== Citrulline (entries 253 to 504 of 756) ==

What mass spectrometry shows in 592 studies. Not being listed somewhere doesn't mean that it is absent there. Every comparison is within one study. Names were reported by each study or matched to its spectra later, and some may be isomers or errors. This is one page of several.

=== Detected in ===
- tear fluid (Homo sapiens) | 1 study
- glioblastoma cells (Homo sapiens) | 1 study
- JHOC-5 cells (Homo sapiens) | 1 study
- skin-derived cells (Homo sapiens) | 1 study
- BT-474 cells (Homo sapiens) | 1 study
- CAL-120 cells (Homo sapiens) | 1 study
- HCC1806 cells (Homo sapiens) | 1 study
- Hs 578T cells (Homo sapiens) | 1 study
- MDA-MB-468 cells (Homo sapiens) | 1 study
- SUM159PT cells (Homo sapiens) | 1 study
- pulmonary artery smooth muscle cells (Homo sapiens) | 1 study
- lymphoblastoid cells (Homo sapiens) | 1 study
- HT-1080 cells (Homo sapiens) | 1 study
- iPSC-derived cardiomyocytes (Homo sapiens) | 1 study
- lung tumor (Homo sapiens) | 1 study
- T cells (Homo sapiens) | 1 study
- MIA PaCa-2 cells (Homo sapiens) | 1 study
- HEK293 cells (Homo sapiens) | 1 study
- red blood cells (Homo sapiens with Plasmodium falciparum) | 1 study
- vitreous humor (Homo sapiens) | 1 study
- red blood cells (Homo sapiens with Babesia divergens) | 1 study
- MCF10A cells (Homo sapiens) | 1 study
- IMR-90 cells (Homo sapiens) | 1 study
- H1299 cells (Homo sapiens) | 1 study
- clear cell renal cell carcinoma (Homo sapiens) | 1 study
- kidney (Homo sapiens) | 1 study
- right atrium (Homo sapiens) | 1 study
- lymphoblastoid cell lines (Homo sapiens) | 1 study
- neural progenitor cells (Homo sapiens) | 1 study
- iPSC-derived neural progenitor cells (Homo sapiens) | 1 study
- iPSC-derived forebrain neurons (Homo sapiens) | 1 study
- NALM-6 cells (Homo sapiens) | 1 study
- PC-3 cells (Homo sapiens) | 1 study
- SEM cells from CNS (Homo sapiens) | 1 study
- glioma stem cells (Homo sapiens) | 1 study
- edible part (Lactuca sativa) | 1 study
- leaf (Lactuca sativa) | 1 study
- liver (Macaca fascicularis) | 1 study
- blood serum (Macaca fascicularis) | 1 study
- hepatic portal vein serum (Macaca fascicularis) | 1 study
- blood plasma (Macaca mulatta) | 1 study
- fruit (Malus domestica) | 1 study
- pupa (Megachile rotundata) | 1 study
- gut (Mesocricetus auratus) | 1 study
- cecal contents (Mesocricetus auratus) | 1 study
- juvenile (Metacarcinus magister) | 1 study
- cultured cells (Mortierella alpina) | 1 study
- gut (Mus musculus) | 1 study
- duodenum content (Mus musculus) | 1 study
- small intestinal content (Mus musculus) | 1 study
- T cells (Mus musculus) | 1 study
- epididymal white adipose tissue (Mus musculus) | 1 study
- hindbrain (Mus musculus) | 1 study
- feces (Mus musculus with Bacteroides acidifaciens) | 1 study
- feces (Mus musculus with Clostridia) | 1 study
- feces (Mus musculus with Escherichia coli) | 1 study
- RAW264.7 cells (Mus musculus) | 1 study
- RAW264.7 cells (Mus musculus with murine norovirus 1) | 1 study
- hypothalamus (Mus musculus) | 1 study
- nucleus accumbens (Mus musculus) | 1 study
- cecal contents (Mus musculus with Clostridioides difficile) | 1 study
- blood serum (Mus musculus with Pseudomonas aeruginosa) | 1 study
- tumor interstitial fluid (Mus musculus) | 1 study
- blood (Mus musculus) | 1 study
- anterior cortex (Mus musculus) | 1 study
- soft tissue sarcoma (Mus musculus) | 1 study
- cecal contents (Mus musculus with Bacteroides thetaiotaomicron with Clostridium sporogenes with Escherichia coli) | 1 study
- cecal contents (Mus musculus with Bacteroides thetaiotaomicron with Clostridium sporogenes with Escherichia coli with Clostridioides difficile) | 1 study
- cecal contents (Mus musculus with Bacteroides thetaiotaomicron with Collinsella aerofaciens with Eubacterium rectale with Parabacteroides distasonis with Edwardsiella tarda) | 1 study
- cecal contents (Mus musculus with Bacteroides thetaiotaomicron with Collinsella aerofaciens with Eubacterium rectale with Parabacteroides distasonis with Edwardsiella tarda with Clostridium sporogenes) | 1 study
- cecal contents (Mus musculus with Anaerostipes sp.) | 1 study
- cecal contents (Mus musculus with Citrobacter portucalensis) | 1 study
- feces (Mus musculus with Bacteroides thetaiotaomicron with Collinsella aerofaciens with Eubacterium rectale with Parabacteroides distasonis with Edwardsiella tarda) | 1 study
- feces (Mus musculus with Bacteroides thetaiotaomicron with Collinsella aerofaciens with Eubacterium rectale with Parabacteroides distasonis with Edwardsiella tarda with Clostridium sporogenes) | 1 study
- feces (Mus musculus with Anaerostipes sp.) | 1 study
- feces (Mus musculus with Citrobacter portucalensis) | 1 study
- blood serum (Mus musculus with Bacteroides thetaiotaomicron with Collinsella aerofaciens with Eubacterium rectale with Parabacteroides distasonis with Edwardsiella tarda) | 1 study
- blood serum (Mus musculus with Bacteroides thetaiotaomicron with Collinsella aerofaciens with Eubacterium rectale with Parabacteroides distasonis with Edwardsiella tarda with Clostridium sporogenes) | 1 study
- blood serum (Mus musculus with Bacteroides thetaiotaomicron) | 1 study
- blood serum (Mus musculus with Clostridium sporogenes) | 1 study
- blood serum (Mus musculus with Anaerostipes sp.) | 1 study
- blood serum (Mus musculus with Citrobacter portucalensis) | 1 study
- urine (Mus musculus with Bacteroides thetaiotaomicron) | 1 study
- urine (Mus musculus with Clostridium sporogenes) | 1 study
- cecal contents (Mus musculus with Bacteroides thetaiotaomicron) | 1 study
- cecal contents (Mus musculus with Clostridium sporogenes) | 1 study
- feces (Mus musculus with Bacteroides thetaiotaomicron) | 1 study
- blood plasma (Mus musculus with Plasmodium chabaudi) | 1 study
- podocytes (Mus musculus) | 1 study
- heart ventricle (Mus musculus) | 1 study
- macrophages (Mus musculus with Homo sapiens) | 1 study
- peritoneal macrophages (Mus musculus with Homo sapiens) | 1 study
- stress erythroid progenitors (Mus musculus) | 1 study
- duodenum (Mus musculus) | 1 study
- skeletal muscle (tibialis anterior) (Mus musculus) | 1 study
- skeletal muscle (upper arm) (Mus musculus) | 1 study
- cecum (Mus musculus with Escherichia coli) | 1 study
- hematopoietic stem and progenitor cells (Mus musculus) | 1 study
- tumor-infiltrating neutrophils (Mus musculus) | 1 study
- AML12 cells (Mus musculus) | 1 study
- cecum (Mus musculus with microbial community) | 1 study
- intestinal epithelial cells (Mus musculus) | 1 study
- Fh1fl/fl cells (Mus musculus) | 1 study
- Fh1-/- cells (Mus musculus) | 1 study
- kidney epithelial cells (Mus musculus) | 1 study
- cerebral cortex (Mus musculus) | 1 study
- mesenchymal stem cells (Mus musculus) | 1 study
- spleen B cells (Mus musculus) | 1 study
- hypothalamus neurons (Mus musculus) | 1 study
- lung airways (Mus musculus) | 1 study
- spleen and lymph node CD8+ T cells (Mus musculus) | 1 study
- cecal contents (Mus musculus with Eggerthella lenta) | 1 study
- large intestine contents (Mus musculus) | 1 study
- large intestine contents (Mus musculus with Eggerthella lenta) | 1 study
- small intestine contents (Mus musculus with Eggerthella lenta) | 1 study
- choroid plexus (Mus musculus) | 1 study
- dorsal root ganglion (Mus musculus) | 1 study
- cultured kidney cells (Mus musculus) | 1 study
- fetal brain (Mus musculus) | 1 study
- fetal heart (Mus musculus) | 1 study
- fetal liver (Mus musculus) | 1 study
- HY19636 cells (Mus musculus) | 1 study
- erythroid progenitor cells (Mus musculus) | 1 study
- MEL cells (Mus musculus) | 1 study
- small intestine (Mus musculus) | 1 study
- embryonic liver (Mus musculus) | 1 study
- embryonic cerebrospinal fluid (Mus musculus) | 1 study
- colon mucosa (Mus musculus) | 1 study
- extraocular muscle (Mus musculus) | 1 study
- CAR-T cells (Mus musculus) | 1 study
- CD8 CAR-T cells (Mus musculus) | 1 study
- bladder (Mus musculus) | 1 study
- pancreas (Mus musculus) | 1 study
- thymus (Mus musculus) | 1 study
- tongue (Mus musculus) | 1 study
- cortex (Mus musculus) | 1 study
- microglia (Mus musculus) | 1 study
- stomach contents (Mus musculus) | 1 study
- proximal small intestine contents (Mus musculus) | 1 study
- mid small intestine contents (Mus musculus) | 1 study
- distal small intestine contents (Mus musculus) | 1 study
- white adipose tissue (Mus musculus) | 1 study
- amygdala (Mus musculus) | 1 study
- feces (Mus musculus with Limosilactobacillus reuteri) | 1 study
- bronchoalveolar lavage fluid (Mus musculus) | 1 study
- bone marrow-derived macrophages (Mus musculus with Escherichia coli) | 1 study
- Pfa1 cells (Mus musculus) | 1 study
- extensor digitorum longus muscle (Mus musculus) | 1 study
- lung tumor-derived cell lines (Mus musculus) | 1 study
- MPNST cell lines (Mus musculus) | 1 study
- 3T3-L1 cells (Mus musculus) | 1 study
- HY15549 cells (Mus musculus) | 1 study
- natural killer cells (Mus musculus) | 1 study
- astrocytes (Mus musculus) | 1 study
- portal vein plasma (Mus musculus) | 1 study
- small cell lung cancer cells (Mus musculus) | 1 study
- splenic Tfh cells (Mus musculus) | 1 study
- cultured cells (Mycobacterium tuberculosis) | 1 study
- edible part (Ocimum basilicum) | 1 study
- blood serum (Oncorhynchus mykiss) | 1 study
- skeletal muscle (Oryctolagus cuniculus) | 1 study
- whole plant (Oryza sativa) | 1 study
- rumen fluid (Ovis aries) | 1 study
- fruit (Phoenix dactylifera) | 1 study
- red blood cells (Plasmodium falciparum with Homo sapiens) | 1 study
- plant tissue (Pleuropterus multiflorus) | 1 study
- cultured cells (Porphyromonas gingivalis) | 1 study
- edible part (Prunus persica) | 1 study
- cultured cells (Pseudomonas aeruginosa) | 1 study
- feces (Rattus norvegicus) | 1 study
- duodenum (Rattus norvegicus) | 1 study
- ileum (Rattus norvegicus) | 1 study
- brain (Rattus norvegicus) | 1 study
- kidney cortex (Rattus norvegicus) | 1 study
- kidney outer medulla (Rattus norvegicus) | 1 study
- urine (Rattus norvegicus) | 1 study
- amniotic fluid (Rattus norvegicus) | 1 study
- renal medulla (Rattus norvegicus) | 1 study
- esophageal epithelium (Rattus norvegicus) | 1 study
- gastrocnemius muscle (Rattus norvegicus) | 1 study
- kidney (Rattus norvegicus) | 1 study
- brown adipose tissue (Rattus norvegicus) | 1 study
- white adipose tissue (Rattus norvegicus) | 1 study
- skeletal muscle (vastus lateralis) (Rattus norvegicus) | 1 study
- adrenal gland (Rattus norvegicus) | 1 study
- colon (Rattus norvegicus) | 1 study
- spleen (Rattus norvegicus) | 1 study
- ovary (Rattus norvegicus) | 1 study
- small intestine (Rattus norvegicus) | 1 study
- vena cava (Rattus norvegicus) | 1 study
- cerebrospinal fluid (Rattus norvegicus) | 1 study
- cerebral cortex (Rattus norvegicus) | 1 study
- cultured cells (Ruegeria pomeroyi) | 1 study
- cultured cells (Salmonella enterica) | 1 study
- cultured cells (Salmonella enterica subsp. enterica serovar Typhimurium) | 1 study
- adult female worms (Schistosoma mansoni) | 1 study
- fruit core (Solanum lycopersicum) | 1 study
- leaf (Solanum lycopersicum) | 1 study
- fruit locular tissue (Solanum lycopersicum) | 1 study
- fruit placenta (Solanum lycopersicum) | 1 study
- seed (Solanum lycopersicum) | 1 study
- seedling (Solanum lycopersicum) | 1 study
- edible part (Solanum lycopersicum) | 1 study
- fruit (Solanum lycopersicum) | 1 study
- edible part (Solanum tuberosum) | 1 study
- edible part (Spinacia oleracea) | 1 study
- cultured cells (Staphylococcus aureus) | 1 study
- cultured cells (Streptococcus gordonii) | 1 study
- cultured cells (Streptococcus oralis) | 1 study
- cultured cells (Streptomyces nojiriensis) | 1 study
- kidney perfusate (Sus scrofa) | 1 study
- blood plasma (Tamiasciurus hudsonicus) | 1 study
- cultured cells (Trypanosoma brucei brucei) | 1 study
- cultured cells (Veillonella parvula) | 1 study
- cultured cells (Vibrio cholerae) | 1 study
- wine (Vitis vinifera) | 1 study
- tadpole (Xenopus tropicalis) | 1 study
- tail (Xenopus tropicalis) | 1 study
- whole tadpole (Xenopus tropicalis) | 1 study
- leaf (Zea mays) | 1 study
- endosperm (Zea mays) | 1 study
- kernel (Zea mays) | 1 study
- shoot (Zea mays) | 1 study
- edible part (Zea mays) | 1 study
- gut (microbial community with Mus musculus) | 1 study
- small intestine contents (microbial community with Mus musculus) | 1 study
- cecal contents (microbial community with Mus musculus) | 1 study
- feces (microbial community) | 1 study
- vinegar (microbial community) | 1 study
- sewage sludge (microbial community) | 1 study
- feces (microbial community with Canis lupus) | 1 study
- feces (microbial community with Capra hircus) | 1 study
- feces (microbial community with Ceratotherium simum) | 1 study
- feces (microbial community with Equus quagga) | 1 study
- feces (microbial community with Felis chaus) | 1 study
- feces (microbial community with Felis margarita) | 1 study
- feces (microbial community with Gorilla gorilla) | 1 study
- feces (microbial community with Hyaena hyaena) | 1 study
- feces (microbial community with Hylobates lar) | 1 study
- feces (microbial community with Mandrillus sphinx) | 1 study
- feces (microbial community with Nasua nasua) | 1 study
- feces (microbial community with Ovis aries) | 1 study
- feces (microbial community with Pan troglodytes) | 1 study
- feces (microbial community with Panthera leo) | 1 study
- feces (microbial community with Panthera pardus) | 1 study
- feces (microbial community with Panthera tigris) | 1 study
- feces (microbial community with Ursus arctos) | 1 study
- feces (microbial community with Varecia variegata) | 1 study
- built environment surfaces (microbial community) | 1 study
- dental plaque (microbial community with Homo sapiens) | 1 study
- cecal microbiota (microbial community) | 1 study
- lake water (microbial community) | 1 study